Title: Zea mays LOC732808 (Luminal-binding protein 5) [A0A804PDW7]

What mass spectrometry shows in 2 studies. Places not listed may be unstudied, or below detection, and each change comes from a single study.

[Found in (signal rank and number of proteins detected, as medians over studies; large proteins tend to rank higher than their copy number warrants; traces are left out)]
• root [#300 of 1000 (2 studies, 170 to 440)]
• leaf [#530 of 1400 (2 studies, 210 to 850)]

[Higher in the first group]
• PEG osmotic stress vs control in sensitive line — leaves of popcorn maize seedlings of the osmotic-sensitive inbred line 1877-3 — quantified only in Sensitive PEG (n=3)